LOC_Os03g07910, Hydrolase, carbon-nitrogen family protein, expressed, Oryza sativa

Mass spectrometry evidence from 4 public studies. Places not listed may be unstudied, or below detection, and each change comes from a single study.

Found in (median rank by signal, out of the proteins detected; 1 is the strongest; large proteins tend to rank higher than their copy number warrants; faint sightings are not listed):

* leaf (Oryza sativa with Magnaporthe oryzae)	rank 380 of 2300 (1 study)
* leaf	rank 1100 of 4500 (2 studies, 640 to 1600)
* seedling	rank 1100 of 4200 (1 study)
* shoot	rank 1500 of 4300 (1 study)
* shoot (Oryza sativa with Rhizoctonia solani)	rank 1500 of 4300 (1 study)